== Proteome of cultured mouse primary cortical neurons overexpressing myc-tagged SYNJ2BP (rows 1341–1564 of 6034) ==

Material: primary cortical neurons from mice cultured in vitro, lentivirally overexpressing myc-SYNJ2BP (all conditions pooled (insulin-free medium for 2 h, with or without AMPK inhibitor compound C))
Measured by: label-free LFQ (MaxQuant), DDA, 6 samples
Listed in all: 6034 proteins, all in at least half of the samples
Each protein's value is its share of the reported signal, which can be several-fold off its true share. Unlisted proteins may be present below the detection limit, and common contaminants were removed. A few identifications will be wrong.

1341. Micu1, Calcium uptake protein 1, mitochondrial [Q8VCX5] | 0.015%
1342. Snrpb2, U2 small nuclear ribonucleoprotein B'' [Q9CQI7] | 0.015%
1343. Eif1, Eukaryotic translation initiation factor 1 [P48024] | 0.015%
1344. Hint2, Adenosine 5'-monophosphoramidase HINT2 [Q9D0S9] | 0.015%
1345. Zbtb18, Zinc finger and BTB domain-containing protein 18 [Q9WUK6] | 0.015%
1346. Tpd52l2, Tumor protein D52-like 2 [A2AUD5] | 0.015%
1347. Pdap1, 28 kDa heat- and acid-stable phosphoprotein [Q3UHX2] | 0.015%
1348. Apex1, DNA repair nuclease/redox regulator APEX1 [P28352] | 0.015%
1349. Slc35f1, Solute carrier family 35 member F1 [Q8BGK5] | 0.015%
1350. Iars1, Isoleucine--tRNA ligase, cytoplasmic [Q8BU30] | 0.015%
1351. Tra2a, Transformer-2 protein homolog alpha [Q6PFR5] | 0.015%
1352. Slc8a1, Sodium/calcium exchanger 1 [P70414] | 0.015%
1353. Kif21b, Kinesin-like protein KIF21B [Q9QXL1] | 0.015%
1354. Ctnnd1, Catenin delta-1 [P30999] | 0.015%
1355. Mmgt1, ER membrane protein complex subunit 5 [Q8K273] | 0.015%
1356. Fam136a, Protein FAM136A [Q9CR98] | 0.015%
1357. Sugt1, Protein SGT1 homolog [Q9CX34] | 0.015%
1358. Rap1gds1, Rap1 GTPase-GDP dissociation stimulator 1 [E9Q912] | 0.015%
1359. Srp72, Signal recognition particle subunit SRP72 [F8VQC1] | 0.015%
1360. Txndc17, Thioredoxin domain-containing protein 17 [Q9CQM5] | 0.015%
1361. Mark2, Serine/threonine-protein kinase MARK2 [Q05512] | 0.015%
1362. Plppr1, Phospholipid phosphatase-related protein type 1 [Q8BFZ2] | 0.015%
1363. Srprb, Signal recognition particle receptor subunit beta [P47758] | 0.015%
1364. Luc7l3, Luc7-like protein 3 [Q5SUF2] | 0.015%
1365. Snrnp40, U5 small nuclear ribonucleoprotein 40 kDa protein [Q6PE01] | 0.015%
1366. Btf3l4, Transcription factor BTF3 homolog 4 [Q9CQH7] | 0.015%
1367. Sf3b5, Splicing factor 3B subunit 5 [Q923D4] | 0.015%
1368. Txndc12, Thioredoxin domain-containing protein 12 [Q9CQU0] | 0.015%
1369. Eif3e, Eukaryotic translation initiation factor 3 subunit E [P60229] | 0.015%
1370. Fmr1, Fragile X messenger ribonucleoprotein 1 [P35922] | 0.015%
1371. Golt1b, Vesicle transport protein GOT1B [Q9CR60] | 0.015%
1372. Wdr47, WD repeat-containing protein 47 [Q8CGF6] | 0.015%
1373. Hmgcl, Hydroxymethylglutaryl-CoA lyase, mitochondrial [P38060] | 0.014%
1374. Pin1, Peptidyl-prolyl cis-trans isomerase NIMA-interacting 1 [Q9QUR7] | 0.014%
1375. Ndufa3, NADH dehydrogenase [ubiquinone] 1 alpha subcomplex subunit 3 [Q9CQ91] | 0.014%
1376. Sh3gl2, Endophilin-A1 [Q62420] | 0.014%
1377. Neo1, Neogenin [P97798] | 0.014%
1378. Tango2, Transport and Golgi organization 2 homolog [P54797] | 0.014%
1379. Hs2st1, Heparan sulfate 2-O-sulfotransferase 1 [Q8R3H7] | 0.014%
1380. Skt, Sickle tail protein [A2AQ25] | 0.014%
1381. Fsd1l, FSD1-like protein [Q8BYN5] | 0.014%
1382. Mogs, Mannosyl-oligosaccharide glucosidase [Q80UM7] | 0.014%
1383. Edil3, EGF-like repeat and discoidin I-like domain-containing protein 3 [O35474] | 0.014%
1384. Gnaz, Guanine nucleotide-binding protein G(z) subunit alpha [O70443] | 0.014%
1385. Rras2, Ras-related protein R-Ras2 [P62071] | 0.014%
1386. Lman1, Protein ERGIC-53 [Q9D0F3] | 0.014%
1387. Rhot1, Mitochondrial Rho GTPase 1 [Q8BG51] | 0.014%
1388. Afg3l2, Mitochondrial inner membrane m-AAA protease component AFG3L2 [Q8JZQ2] | 0.014%
1389. Ak3, GTP:AMP phosphotransferase AK3, mitochondrial [Q9WTP7] | 0.014%
1390. Usp39, Ubiquitin carboxyl-terminal hydrolase 39 [Q3TIX9] | 0.014%
1391. Septin2, Septin-2 [P42208] | 0.014%
1392. Cmas, N-acylneuraminate cytidylyltransferase [Q99KK2] | 0.014%
1393. Gpsm1, G-protein-signaling modulator 1 [Q6IR34] | 0.014%
1394. Apoe, Apolipoprotein E [P08226] | 0.014%
1395. Brk1, Protein BRICK1 [Q91VR8] | 0.014%
1396. Tiprl, TIP41-like protein [Q8BH58] | 0.014%
1397. Tmco1, Calcium load-activated calcium channel [Q921L3] | 0.014%
1398. Hspa13, Heat shock 70 kDa protein 13 [Q8BM72] | 0.014%
1399. Cd99l2, CD99 antigen-like protein 2 [Q8BIF0] | 0.014%
1400. Igf2bp3, Insulin-like growth factor 2 mRNA-binding protein 3 [Q9CPN8] | 0.014%
1401. Aldh1l1, Cytosolic 10-formyltetrahydrofolate dehydrogenase [Q8R0Y6] | 0.014%
1402. Snap47, Synaptosomal-associated protein 47 [Q8R570] | 0.014%
1403. Adprh, ADP-ribosylhydrolase ARH1 [P54923] | 0.014%
1404. Fabp3, Fatty acid-binding protein, heart [P11404] | 0.014%
1405. Ogt, UDP-N-acetylglucosamine--peptide N-acetylglucosaminyltransferase 110 kDa subunit [Q8CGY8] | 0.014%
1406. Emc8, ER membrane protein complex subunit 8 [O70378] | 0.014%
1407. Smu1, WD40 repeat-containing protein SMU1 [Q3UKJ7] | 0.014%
1408. Clasp1, CLIP-associating protein 1 [Q80TV8] | 0.014%
1409. Aimp2, Aminoacyl tRNA synthase complex-interacting multifunctional protein 2 [Q8R010] | 0.014%
1410. Nifk, MKI67 FHA domain-interacting nucleolar phosphoprotein [Q91VE6] | 0.014%
1411. Purb, Transcriptional regulator protein Pur-beta [O35295] | 0.014%
1412. Arpc5l, Actin-related protein 2/3 complex subunit 5-like protein [Q9D898] | 0.014%
1413. Vps28, Vacuolar protein sorting-associated protein 28 homolog [Q9D1C8] | 0.014%
1414. Mbd3, Methyl-CpG-binding domain protein 3 [Q9Z2D8] | 0.014%
1415. Ufm1, Ubiquitin-fold modifier 1 [P61961] | 0.014%
1416. Impdh2, Inosine-5'-monophosphate dehydrogenase 2 [P24547] | 0.014%
1417. Lamb1, Laminin subunit beta-1 [P02469] | 0.014%
1418. Bag5, BAG family molecular chaperone regulator 5 [Q8CI32] | 0.014%
1419. Maoa, Amine oxidase [flavin-containing] A [Q64133] | 0.014%
1420. Ppp2r5d, Serine/threonine-protein phosphatase 2A 56 kDa regulatory subunit [Q91V89] | 0.014%
1421. Spire1, Protein spire homolog 1 [Q52KF3] | 0.014%
1422. Osbpl8, Oxysterol-binding protein-related protein 8 [B9EJ86] | 0.014%
1423. Hsd17b7, 3-keto-steroid reductase/17-beta-hydroxysteroid dehydrogenase 7 [O88736] | 0.014%
1424. Fth1, Ferritin heavy chain [P09528] | 0.014%
1425. Acox1, Peroxisomal acyl-coenzyme A oxidase 1 [Q9R0H0] | 0.014%
1426. Dlgap4, Disks large-associated protein 4 [B1AZP2] | 0.014%
1427. Emc1, ER membrane protein complex subunit 1 [Q8C7X2] | 0.014%
1428. Gphn, Gephyrin [Q8BUV3] | 0.014%
1429. Git1, ARF GTPase-activating protein GIT1 [Q68FF6] | 0.014%
1430. Uso1, General vesicular transport factor p115 [Q9Z1Z0] | 0.014%
1431. Nrp1, Neuropilin-1 [P97333] | 0.014%
1432. Txnrd1, Thioredoxin reductase 1, cytoplasmic [Q9JMH6] | 0.014%
1433. Zc3h6, Zinc finger CCCH domain-containing protein 6 [Q8BYK8] | 0.014%
1434. H1f10, H1 histone family, member X [Q80ZM5] | 0.014%
1435. Rab5b, Ras-related protein Rab-5B [P61021] | 0.014%
1436. Baz1b, Tyrosine-protein kinase BAZ1B [Q9Z277] | 0.014%
1437. Marchf5, E3 ubiquitin-protein ligase MARCHF5 [Q3KNM2] | 0.014%
1438. Camlg, Guided entry of tail-anchored proteins factor CAMLG [P49070] | 0.014%
1439. Sf3b4, Splicing factor 3B subunit 4 [Q8QZY9] | 0.014%
1440. Mrps22, Small ribosomal subunit protein mS22 [Q9CXW2] | 0.014%
1441. Myh9, Myosin-9 [Q8VDD5] | 0.014%
1442. Ttll12, Tubulin--tyrosine ligase-like protein 12 [Q3UDE2] | 0.014%
1443. Nrxn1, Neurexin-1 [Q9CS84] | 0.014%
1444. Itsn1, Intersectin-1 [E9Q0N0] | 0.014%
1445. Ndufb6, NADH dehydrogenase [ubiquinone] 1 beta subcomplex subunit 6 [Q3UIU2] | 0.014%
1446. Glmn, Glomulin [Q8BZM1] | 0.014%
1447. Mtnd1, NADH-ubiquinone oxidoreductase chain 1 [P03888] | 0.014%
1448. Aldh1l2, Mitochondrial 10-formyltetrahydrofolate dehydrogenase [Q8K009] | 0.014%
1449. Etfdh, Electron transfer flavoprotein-ubiquinone oxidoreductase, mitochondrial [Q921G7] | 0.014%
1450. Nedd8, Ubiquitin-like protein NEDD8 [P29595] | 0.014%
1451. Mta1, Metastasis associated 1 [F8WHY8] | 0.014%
1452. Ccdc47, PAT complex subunit CCDC47 [Q9D024] | 0.014%
1453. Farsa, Phenylalanine--tRNA ligase alpha subunit [Q8C0C7] | 0.014%
1454. Fam241b, Protein FAM241B [Q9D882] | 0.014%
1455. Commd9, COMM domain-containing protein 9 [Q8K2Q0] | 0.014%
1456. Dctn4, Dynactin subunit 4 [Q8CBY8] | 0.014%
1457. Dync1li2, Cytoplasmic dynein 1 light intermediate chain 2 [Q6PDL0] | 0.014%
1458. Prmt5, Protein arginine N-methyltransferase 5 [Q8CIG8] | 0.014%
1459. Hprt1, Hypoxanthine-guanine phosphoribosyltransferase [P00493] | 0.014%
1460. Mrps26, Small ribosomal subunit protein mS26 [Q80ZS3] | 0.014%
1461. Ndrg3, Protein NDRG3 [Q9QYF9] | 0.014%
1462. Ppp1r7, Protein phosphatase 1 regulatory subunit 7 [Q3UM45] | 0.013%
1463. Tm9sf4, Transmembrane 9 superfamily member 4 [Q8BH24] | 0.013%
1464. Kpna3, Importin subunit alpha-4 [O35344] | 0.013%
1465. Lancl2, LanC-like protein 2 [Q9JJK2] | 0.013%
1466. Nr2f1, COUP transcription factor 1 [Q60632] | 0.013%
1467. Ndufs5, NADH dehydrogenase [ubiquinone] iron-sulfur protein 5 [Q99LY9] | 0.013%
1468. Stam, Signal transducing adapter molecule 1 [P70297] | 0.013%
1469. Mtco1, Cytochrome c oxidase subunit 1 [P00397] | 0.013%
1470. Tamm41, Phosphatidate cytidylyltransferase, mitochondrial [Q3TUH1] | 0.013%
1471. Eif4e, Eukaryotic translation initiation factor 4E [P63073] | 0.013%
1472. Ap3d1, AP-3 complex subunit delta-1 [O54774] | 0.013%
1473. Cstb, Cystatin-B [Q62426] | 0.013%
1474. Arxes2/Arxes1, Adipocyte-related X-chromosome expressed sequence 2 [C0HK80] | 0.013%
1475. Faf2, FAS-associated factor 2 [Q3TDN2] | 0.013%
1476. Tmem14c, Transmembrane protein 14C [Q9CQN6] | 0.013%
1477. Ahcyl1, S-adenosylhomocysteine hydrolase-like protein 1 [Q80SW1] | 0.013%
1478. Tsfm, Elongation factor Ts, mitochondrial [Q9CZR8] | 0.013%
1479. Kif1a, Kinesin-like protein KIF1A [P33173] | 0.013%
1480. Lamc1, Laminin subunit gamma-1 [P02468] | 0.013%
1481. Atp8a1, Phospholipid-transporting ATPase IA [P70704] | 0.013%
1482. Mtx1, Metaxin-1 [P47802] | 0.013%
1483. Taf15, TAF15 RNA polymerase II, TATA box binding protein (TBP)-associated factor [Q8BQ46] | 0.013%
1484. Sugp2, SURP and G-patch domain-containing protein 2 [Q8CH09] | 0.013%
1485. Hgs, Hepatocyte growth factor-regulated tyrosine kinase substrate [Q99LI8] | 0.013%
1486. Abracl, Costars family protein ABRACL [Q4KML4] | 0.013%
1487. Gadd45gip1, Large ribosomal subunit protein mL64 [Q9CR59] | 0.013%
1488. Rsl1d1, Ribosomal L1 domain-containing protein 1 [Q8BVY0] | 0.013%
1489. Lancl1, Glutathione S-transferase LANCL1 [O89112] | 0.013%
1490. Rasa1, Ras GTPase-activating protein 1 [E9PYG6] | 0.013%
1491. Csnk1a1, Casein kinase I isoform alpha [Q8BK63] | 0.013%
1492. Sema4c, Semaphorin-4C [Q64151] | 0.013%
1493. Tpr, Nucleoprotein TPR [Q7M739] | 0.013%
1494. Luc7l2, Putative RNA-binding protein Luc7-like 2 [Q7TNC4] | 0.013%
1495. Lypla2, Acyl-protein thioesterase 2 [Q9WTL7] | 0.013%
1496. Etf1, Eukaryotic peptide chain release factor subunit 1 [Q8BWY3] | 0.013%
1497. Actl6b, Actin-like protein 6B [Q99MR0] | 0.013%
1498. Cdc37, Hsp90 co-chaperone Cdc37 [Q61081] | 0.013%
1499. Sgpl1, Sphingosine-1-phosphate lyase 1 [Q8R0X7] | 0.013%
1500. Smarca5, SWI/SNF-related matrix-associated actin-dependent regulator of chromatin subfamily A member 5 [Q91ZW3] | 0.013%
1501. Fkbp3, Peptidyl-prolyl cis-trans isomerase FKBP3 [Q62446] | 0.013%
1502. Acp1, Low molecular weight phosphotyrosine protein phosphatase [Q9D358] | 0.013%
1503. Aacs, Acetoacetyl-CoA synthetase [Q9D2R0] | 0.013%
1504. Abr, Active breakpoint cluster region-related protein [Q5SSL4] | 0.013%
1505. Sarm1, NAD(+) hydrolase SARM1 [Q6PDS3] | 0.013%
1506. Hdgf, Hepatoma-derived growth factor [P51859] | 0.013%
1507. Eif4g1, Eukaryotic translation initiation factor 4, gamma 1 [E9PVC5] | 0.013%
1508. Mccc1, Methylcrotonoyl-CoA carboxylase subunit alpha, mitochondrial [Q99MR8] | 0.013%
1509. Mat2a, S-adenosylmethionine synthase isoform type-2 [Q3THS6] | 0.013%
1510. Ctnnd2, Catenin delta-2 [O35927] | 0.013%
1511. Brd4, Bromodomain-containing protein 4 [Q9ESU6] | 0.013%
1512. Ncs1, Neuronal calcium sensor 1 [Q8BNY6] | 0.013%
1513. Syn3, Synapsin-3 [Q8JZP2] | 0.013%
1514. Cul4a, Cullin-4A [Q3TCH7] | 0.013%
1515. Ociad1, OCIA domain-containing protein 1 [Q9CRD0] | 0.013%
1516. Iars2, Isoleucine--tRNA ligase, mitochondrial [Q8BIJ6] | 0.013%
1517. Timm44, Mitochondrial import inner membrane translocase subunit TIM44 [O35857] | 0.013%
1518. Ptprd, Receptor-type tyrosine-protein phosphatase delta [Q64487] | 0.013%
1519. Ssrp1, FACT complex subunit SSRP1 [Q08943] | 0.013%
1520. Dpp3, Dipeptidyl peptidase 3 [Q99KK7] | 0.013%
1521. RTRAF, RNA transcription, translation and transport factor protein [Q9CQE8] | 0.013%
1522. Hars1, Histidine--tRNA ligase, cytoplasmic [Q61035] | 0.013%
1523. Ubr2, E3 ubiquitin-protein ligase UBR2 [Q6WKZ8] | 0.013%
1524. Exog, Nuclease EXOG, mitochondrial [Q8C163] | 0.013%
1525. Gng7, Guanine nucleotide-binding protein G(I)/G(S)/G(O) subunit gamma-7 [Q61016] | 0.013%
1526. Pigs, GPI-anchor transamidase component PIGS [Q6PD26] | 0.013%
1527. Ndufaf2, NADH dehydrogenase [ubiquinone] 1 alpha subcomplex assembly factor 2 [Q59J78] | 0.013%
1528. Abi2, Abl interactor 2 [P62484] | 0.013%
1529. Sec11a, Signal peptidase complex catalytic subunit SEC11A [Q9R0P6] | 0.013%
1530. Prkar2a, cAMP-dependent protein kinase type II-alpha regulatory subunit [P12367] | 0.013%
1531. Cops5, COP9 signalosome complex subunit 5 [O35864] | 0.013%
1532. Akr7a2, Aflatoxin B1 aldehyde reductase member 2 [Q8CG76] | 0.013%
1533. Tfam, Transcription factor A, mitochondrial [P40630] | 0.013%
1534. Rae1, mRNA export factor [Q8C570] | 0.012%
1535. Phf24, PHD finger protein 24 [Q80TL4] | 0.012%
1536. Cadm4, Cell adhesion molecule 4 [Q8R464] | 0.012%
1537. Sltm, SAFB-like transcription modulator [Q8CH25] | 0.012%
1538. Rab3b, Ras-related protein Rab-3B [Q9CZT8] | 0.012%
1539. Chp1, Calcineurin B homologous protein 1 [P61022] | 0.012%
1540. Prkca, Protein kinase C [Q4VA93] | 0.012%
1541. Rangap1, Ran GTPase-activating protein 1 [P46061] | 0.012%
1542. Nsg2, Neuronal vesicle trafficking-associated protein 2 [P47759] | 0.012%
1543. Ndrg4, Protein NDRG4 [Q8BTG7] | 0.012%
1544. Aprt, Adenine phosphoribosyltransferase [P08030] | 0.012%
1545. Tcf20, Transcription factor 20 [Q9EPQ8] | 0.012%
1546. Mesd, LRP chaperone MESD [Q9ERE7] | 0.012%
1547. Aldh3a2, Aldehyde dehydrogenase family 3 member A2 [P47740] | 0.012%
1548. Agfg1, Arf-GAP domain and FG repeat-containing protein 1 [Q8K2K6] | 0.012%
1549. Sst, Somatostatin [P60041] | 0.012%
1550. Ethe1, Persulfide dioxygenase ETHE1, mitochondrial [Q9DCM0] | 0.012%
1551. Srcin1, SRC kinase signaling inhibitor 1 [Q9QWI6] | 0.012%
1552. Sec61g, Protein transport protein Sec61 subunit gamma [P60060] | 0.012%
1553. Mfn2, Mitofusin-2 [Q80U63] | 0.012%
1554. Gigyf2, GRB10-interacting GYF protein 2 [Q6Y7W8] | 0.012%
1555. Trio, Triple functional domain protein [Q0KL02] | 0.012%
1556. Cd63, CD63 antigen [P41731] | 0.012%
1557. Aldh4a1, Delta-1-pyrroline-5-carboxylate dehydrogenase, mitochondrial [Q8CHT0] | 0.012%
1558. Dync1i1, Cytoplasmic dynein 1 intermediate chain 1 [O88485] | 0.012%
1559. Plpp3, Phospholipid phosphatase 3 [Q99JY8] | 0.012%
1560. Fam98b, Protein FAM98B [Q80VD1] | 0.012%
1561. Mlec, Malectin [Q6ZQI3] | 0.012%
1562. Ptpa, Serine/threonine-protein phosphatase 2A activator [P58389] | 0.012%
1563. Sf3a2, Splicing factor 3A subunit 2 [Q62203] | 0.012%
1564. Dpp6, A-type potassium channel modulatory protein DPP6 [Q9Z218] | 0.012%